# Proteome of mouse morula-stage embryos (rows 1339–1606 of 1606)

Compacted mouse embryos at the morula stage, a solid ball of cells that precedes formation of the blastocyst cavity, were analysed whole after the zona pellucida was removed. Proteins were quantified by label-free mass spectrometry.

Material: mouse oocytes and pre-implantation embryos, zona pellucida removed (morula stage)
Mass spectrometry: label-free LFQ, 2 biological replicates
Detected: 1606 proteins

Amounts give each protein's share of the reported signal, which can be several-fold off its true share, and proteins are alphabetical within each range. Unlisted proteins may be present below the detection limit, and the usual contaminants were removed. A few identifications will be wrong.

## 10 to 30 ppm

| symbol | protein |
| --- | --- |
| Acad10 | Acyl-CoA dehydrogenase family member 10 |
| Actr1a/Actr1b | Alpha-centractin |
| Aip | AH receptor-interacting protein |
| Amacr | Alpha-methylacyl-CoA racemase |
| Ap2a1 | AP-2 complex subunit alpha-1 |
| Apool | MICOS complex subunit Mic27 |
| Atp6ap2 | Renin receptor |
| Blmh | Bleomycin hydrolase |
| Chmp4b | Charged multivesicular body protein 4b |
| Chp1 | Calcineurin B homologous protein 1 |
| Coro1b | Coronin-1B |
| Ctbp2 | C-terminal-binding protein 2 |
| Dnajc9 | DnaJ homolog subfamily C member 9 |
| Fnta | Protein farnesyltransferase/geranylgeranyltransferase type-1 subunit alpha |
| Gfer | FAD-linked sulfhydryl oxidase ALR |
| Gfus | GDP-L-fucose synthase |
| Hmgcl | Hydroxymethylglutaryl-CoA lyase, mitochondrial |
| Hscb | Iron-sulfur cluster co-chaperone protein HscB |
| Kif2a | Kinesin-like protein KIF2A |
| Kpna1 | Importin subunit alpha-5 |
| L2hgdh | L-2-hydroxyglutarate dehydrogenase, mitochondrial |
| Lmna | Prelamin-A/C |
| Lrrc57 | Leucine-rich repeat-containing protein 57 |
| Mrpl12 | Large ribosomal subunit protein bL12m |
| Mrps30 | Large ribosomal subunit protein mL65 |
| Ngly1 | Peptide-N(4)-(N-acetyl-beta-glucosaminyl)asparagine amidase |
| Nploc4 | Nuclear protein localization protein 4 homolog |
| Nudcd2 | NudC domain-containing protein 2 |
| Pak1ip1 | p21-activated protein kinase-interacting protein 1 |
| Pitpnb | Phosphatidylinositol transfer protein beta isoform |
| Por | NADPH--cytochrome P450 reductase |
| Ppp4r1 | Serine/threonine-protein phosphatase 4 regulatory subunit 1 |
| Ppp6r3 | Serine/threonine-protein phosphatase 6 regulatory subunit 3 |
| Prkar1a | cAMP-dependent protein kinase type I-alpha regulatory subunit |
| Prkcsh | Glucosidase 2 subunit beta |
| Psmf1 | Proteasome inhibitor PI31 subunit |
| Ptpa | Serine/threonine-protein phosphatase 2A activator |
| Rab4b | Ras-related protein Rab-4B |
| Rab9a | Ras-related protein Rab-9A |
| Rhot2 | Mitochondrial Rho GTPase 2 |
| Rrp1 | Ribosomal RNA processing protein 1 homolog A |
| Sacm1l | Phosphatidylinositol-3-phosphatase SAC1 |
| Sarnp | SAP domain-containing ribonucleoprotein |
| Sec61a1 | Protein transport protein Sec61 subunit alpha isoform 1 |
| Slc25a20 | Mitochondrial carnitine/acylcarnitine carrier protein |
| Slc30a3 | Probable proton-coupled zinc antiporter SLC30A3 |
| Smc3 | Structural maintenance of chromosomes protein 3 |
| Syngr3 | Synaptogyrin-3 |
| Tm9sf4 | Transmembrane 9 superfamily member 4 |
| Tmed3 | Transmembrane emp24 domain-containing protein 3 |
| Tmem126a | Transmembrane protein 126A |
| Tnpo3 | Transportin-3 |
| Txlna | Alpha-taxilin |
| Uchl5 | Ubiquitin carboxyl-terminal hydrolase isozyme L5 |
| Ugp2 | UTP--glucose-1-phosphate uridylyltransferase |
| Usp28 | Ubiquitin carboxyl-terminal hydrolase 28 |
| Vma21 | Vacuolar ATPase assembly integral membrane protein Vma21 |
| Ykt6 | Synaptobrevin homolog YKT6 |
| Znrd2 | Protein ZNRD2 |

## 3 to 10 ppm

| gene | protein |
| --- | --- |
| Abcf3 | ATP-binding cassette sub-family F member 3 |
| Acbd3 | Golgi resident protein GCP60 |
| Acbd7 | Acyl-CoA-binding domain-containing protein 7 |
| Acot9/Acot10 | Acyl-coenzyme A thioesterase 9, mitochondrial |
| Ago2 | Protein argonaute-2 |
| Akap8 | A-kinase anchor protein 8 |
| Aldh16a1 | Aldehyde dehydrogenase family 16 member A1 |
| Alyref/Alyref2 | THO complex subunit 4 |
| Anln | Anillin |
| Anxa2 | Annexin A2 |
| Ap3d1 | AP-3 complex subunit delta-1 |
| Atg7 | Ubiquitin-like modifier-activating enzyme ATG7 |
| Atl2 | Atlastin-2 |
| Atp6v0a4 | V-type proton ATPase 116 kDa subunit a 4 |
| Baz1a | Bromodomain adjacent to zinc finger domain protein 1A |
| Bop1 | Ribosome biogenesis protein BOP1 |
| Bri3bp | BRI3-binding protein |
| Brix1 | Ribosome biogenesis protein BRX1 homolog |
| Calb1 | Calbindin |
| Cars1 | Cysteine--tRNA ligase, cytoplasmic |
| Cast | Calpastatin |
| Celf1 | CUGBP Elav-like family member 1 |
| Cnot9 | CCR4-NOT transcription complex subunit 9 |
| Cops7b | COP9 signalosome complex subunit 7b |
| Cpsf6 | Cleavage and polyadenylation specificity factor subunit 6 |
| Csad | Cysteine sulfinic acid decarboxylase |
| Cyfip1 | Cytoplasmic FMR1-interacting protein 1 |
| Cyth2/Cyth1/Cyth3 | Cytohesin-2 |
| Dclk2 | Serine/threonine-protein kinase DCLK2 |
| Dcps | m7GpppX diphosphatase |
| Dhodh | Dihydroorotate dehydrogenase (quinone), mitochondrial |
| Dnajc11 | DnaJ homolog subfamily C member 11 |
| Dnajc19 | Mitochondrial import inner membrane translocase subunit TIM14 |
| Dnajc2 | DnaJ homolog subfamily C member 2 |
| Dppa2 | Developmental pluripotency-associated protein 2 |
| Eef1e1 | Eukaryotic translation elongation factor 1 epsilon-1 |
| Efl1 | Elongation factor-like GTPase 1 |
| Eif2b4 | Translation initiation factor eIF2B subunit delta |
| Elavl1 | ELAV-like protein 1 |
| Epcam | Epithelial cell adhesion molecule |
| Fermt2 | Fermitin family homolog 2 |
| Fkbp3 | Peptidyl-prolyl cis-trans isomerase FKBP3 |
| Flna | Filamin-A |
| Fpgs | Folylpolyglutamate synthase, mitochondrial |
| Gaa | Lysosomal alpha-glucosidase |
| Ganab | Neutral alpha-glucosidase AB |
| Gcn1 | Stalled ribosome sensor GCN1 |
| Gmppb | Mannose-1-phosphate guanylyltransferase catalytic subunit beta |
| Got1 | Aspartate aminotransferase, cytoplasmic |
| Got2 | Aspartate aminotransferase, mitochondrial |
| Gpcpd1 | Glycerophosphocholine phosphodiesterase GPCPD1 |
| Gstz1 | Maleylacetoacetate isomerase |
| Hccs | Holocytochrome c-type synthase |
| Hdac6 | Protein deacetylase HDAC6 |
| Hdhd2 | Haloacid dehalogenase-like hydrolase domain-containing protein 2 |
| Hdhd5 | Haloacid dehalogenase-like hydrolase domain-containing 5 |
| Heatr3 | HEAT repeat-containing protein 3 |
| Hint2 | Adenosine 5'-monophosphoramidase HINT2 |
| Hmbs | Porphobilinogen deaminase |
| Hras/Kras | GTPase HRas |
| Hsdl2 | Hydroxysteroid dehydrogenase-like protein 2 |
| Ide | Insulin-degrading enzyme |
| Idh2 | Isocitrate dehydrogenase [NADP], mitochondrial |
| Idi1 | Isopentenyl-diphosphate Delta-isomerase 1 |
| Impa1 | Inositol monophosphatase 1 |
| Ireb2 | Iron-responsive element-binding protein 2 |
| Ivns1abp | Influenza virus NS1A-binding protein homolog |
| Klf5 | Krueppel-like factor 5 |
| Kntc1 | Kinetochore-associated protein 1 |
| Kpna4 | Importin subunit alpha-3 |
| Kpna7 | Importin subunit alpha-8 |
| Lamtor2 | Ragulator complex protein LAMTOR2 |
| Lasp1 | LIM and SH3 domain protein 1 |
| Ldhd | Probable D-lactate dehydrogenase, mitochondrial |
| Lpcat1 | Lysophosphatidylcholine acyltransferase 1 |
| Lrrc40 | Leucine-rich repeat-containing protein 40 |
| Lyar | Cell growth-regulating nucleolar protein |
| M6pr | Cation-dependent mannose-6-phosphate receptor |
| Macf1 | Microtubule-actin cross-linking factor 1, isoforms 1/2/3/4 |
| Me1 | NADP-dependent malic enzyme |
| Mindy3 | Ubiquitin carboxyl-terminal hydrolase MINDY-3 |
| Mpc2 | Mitochondrial pyruvate carrier 2 |
| Mrps7 | Small ribosomal subunit protein uS7m |
| Mt2 | Metallothionein-2 |
| Mtr | Methionine synthase |
| Myef2 | Myelin expression factor 2 |
| Myg1 | MYG1 exonuclease |
| Myo1c | Unconventional myosin-Ic |
| Naa25 | N-alpha-acetyltransferase 25, NatB auxiliary subunit |
| Ndufs2 | NADH dehydrogenase [ubiquinone] iron-sulfur protein 2, mitochondrial |
| Ndufs4 | NADH dehydrogenase [ubiquinone] iron-sulfur protein 4, mitochondrial |
| Ndufs7 | NADH dehydrogenase [ubiquinone] iron-sulfur protein 7, mitochondrial |
| Ntmt1 | N-terminal Xaa-Pro-Lys N-methyltransferase 1 |
| Nufip2 | FMR1-interacting protein NUFIP2 |
| Nup107 | Nuclear pore complex protein Nup107 |
| Nup160 | Nuclear pore complex protein Nup160 |
| Nup35 | Nucleoporin NUP35 |
| Nup98 | Nuclear pore complex protein Nup98-Nup96 |
| Ogt | UDP-N-acetylglucosamine--peptide N-acetylglucosaminyltransferase 110 kDa subunit |
| Pam16 | Mitochondrial import inner membrane translocase subunit TIM16 |
| Parp4 | Protein mono-ADP-ribosyltransferase PARP4 |
| Pdcd11 | Protein RRP5 homolog |
| Pex6 | Peroxisomal ATPase PEX6 |
| Pik3c3 | Phosphatidylinositol 3-kinase catalytic subunit type 3 |
| Pnp | Purine nucleoside phosphorylase |
| Polr2b | DNA-directed RNA polymerase II subunit RPB2 |
| Ppox | Protoporphyrinogen oxidase |
| Prkag1 | 5'-AMP-activated protein kinase subunit gamma-1 |
| Prkar2a | cAMP-dependent protein kinase type II-alpha regulatory subunit |
| Psmg1 | Proteasome assembly chaperone 1 |
| Pter | N-acetyltaurine hydrolase |
| Ptpn23 | Tyrosine-protein phosphatase non-receptor type 23 |
| Rab38 | Ras-related protein Rab-38 |
| Rab3il1 | Guanine nucleotide exchange factor for Rab-3A |
| Racgap1 | Rac GTPase-activating protein 1 |
| Rae1 | mRNA export factor |
| Raly | RNA-binding protein Raly |
| Rbm19 | Probable RNA-binding protein 19 |
| Rfc3 | Replication factor C subunit 3 |
| Rif1 | Telomere-associated protein RIF1 |
| Rnf14 | E3 ubiquitin-protein ligase RNF14 |
| Rnf213 | E3 ubiquitin-protein ligase RNF213 |
| Rnh1 | Ribonuclease inhibitor |
| Rpa3 | Replication protein A 14 kDa subunit |
| Rprd1b | Regulation of nuclear pre-mRNA domain-containing protein 1B |
| Rrp15 | RRP15-like protein |
| Scamp3 | Secretory carrier-associated membrane protein 3 |
| Senp8 | Sentrin-specific protease 8 |
| Sf3b6 | Splicing factor 3B subunit 6 |
| Spns1 | Protein spinster homolog 1 |
| Srpk1 | SRSF protein kinase 1 |
| Srrt | Serrate RNA effector molecule homolog |
| Stx8 | Syntaxin-8 |
| Tagln2 | Transgelin-2 |
| Tdh | L-threonine 3-dehydrogenase, mitochondrial |
| Thumpd1 | THUMP domain-containing protein 1 |
| Tjp1 | Tight junction protein 1 |
| Tm9sf3 | Transmembrane 9 superfamily member 3 |
| Tmod3 | Tropomodulin-3 |
| Tomm40 | Mitochondrial import receptor subunit TOM40 homolog |
| Trappc1 | Trafficking protein particle complex subunit 1 |
| Ubap2 | Ubiquitin-associated protein 2 |
| Ube2e3/Ube2e2/Ube2e1 | Ubiquitin-conjugating enzyme E2 E3 |
| Ube4b | Ubiquitin conjugation factor E4 B |
| Ufd1 | Ubiquitin recognition factor in ER-associated degradation protein 1 |
| Usp46 | Ubiquitin carboxyl-terminal hydrolase 46 |
| Utp4 | U3 small nucleolar RNA-associated protein 4 homolog |
| Wdr12 | Ribosome biogenesis protein WDR12 |
| Wsb1 | WD repeat and SOCS box-containing protein 1 |
| Xrn2 | 5'-3' exoribonuclease 2 |
| Yars2 | Tyrosine--tRNA ligase, mitochondrial |
| Yrdc | Threonylcarbamoyl-AMP synthase |
| Zfp57 | Zinc finger protein 57 |
| Zfpl1 | Zinc finger protein-like 1 |
| Zpr1 | Zinc finger protein ZPR1 |

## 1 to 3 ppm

| symbol | name |
| --- | --- |
| Abhd6 | Monoacylglycerol lipase ABHD6 |
| Anxa5 | Annexin A5 |
| Birc5 | Baculoviral IAP repeat-containing protein 5 |
| Carm1 | Histone-arginine methyltransferase CARM1 |
| Cdan1 | Codanin-1 |
| Crlf3 | Cytokine receptor-like factor 3 |
| Cstf2 | Cleavage stimulation factor subunit 2 |
| Dhx30 | ATP-dependent RNA helicase DHX30 |
| Dr1 | Protein Dr1 |
| Emc3 | ER membrane protein complex subunit 3 |
| Fadd | FAS-associated death domain protein |
| Gpr161 | G-protein coupled receptor 161 |
| Grtp1 | Growth hormone-regulated TBC protein 1 |
| Katna1 | Katanin p60 ATPase-containing subunit A1 |
| Kcmf1 | E3 ubiquitin-protein ligase KCMF1 |
| Mcat | Malonyl-CoA-acyl carrier protein transacylase, mitochondrial |
| Mcmbp | Mini-chromosome maintenance complex-binding protein |
| Mia2 | Melanoma inhibitory activity protein 2 |
| Mrpl40 | Large ribosomal subunit protein mL40 |
| Naprt | Nicotinate phosphoribosyltransferase |
| Nip7 | 60S ribosome subunit biogenesis protein NIP7 homolog |
| Nup58 | Nucleoporin p58/p45 |
| Pde6d | Retinal rod rhodopsin-sensitive cGMP 3',5'-cyclic phosphodiesterase subunit delta |
| Pik3cb | Phosphatidylinositol 4,5-bisphosphate 3-kinase catalytic subunit beta isoform |
| Rab17 | Ras-related protein Rab-17 |
| Rbm27 | RNA-binding protein 27 |
| Sbno1 | Protein strawberry notch homolog 1 |
| Smc1a | Structural maintenance of chromosomes protein 1A |
| Ssu72 | RNA polymerase II subunit A C-terminal domain phosphatase SSU72 |
| Tmem143 | Transmembrane protein 143 |
| Tmem33 | Transmembrane protein 33 |
| Tmpo | Lamina-associated polypeptide 2, isoforms beta/delta/epsilon/gamma |
| U2surp | U2 snRNP-associated SURP motif-containing protein |
| Washc4 | WASH complex subunit 4 |

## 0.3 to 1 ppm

| gene | protein name |
| --- | --- |
| Abhd11 | sn-1-specific diacylglycerol lipase ABHD11 |
| Apmap | Adipocyte plasma membrane-associated protein |
| Arfrp1 | ADP-ribosylation factor-related protein 1 |
| Arhgap18 | Rho GTPase-activating protein 18 |
| Bcs1l | Mitochondrial chaperone BCS1 |
| Ddx54 | ATP-dependent RNA helicase DDX54 |
| Dguok | Deoxyguanosine kinase, mitochondrial |
| Ipo11 | Importin-11 |
| Iws1 | Protein IWS1 homolog |
| Kdm1b | Lysine-specific histone demethylase 1B |
| Med4 | Mediator of RNA polymerase II transcription subunit 4 |
| Noc4l | Nucleolar complex protein 4 homolog |
| Nup188 | Nucleoporin NUP188 |
| Pef1 | Peflin |
| Plekhf2 | Pleckstrin homology domain-containing family F member 2 |
| Supv3l1 | ATP-dependent RNA helicase SUPV3L1, mitochondrial |
| Txnrd3 | Thioredoxin reductase 3 |
| Vps33a | Vacuolar protein sorting-associated protein 33A |

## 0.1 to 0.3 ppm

| gene name | protein |
| --- | --- |
| Mreg | Melanoregulin |
| Mrpl28 | Large ribosomal subunit protein bL28m |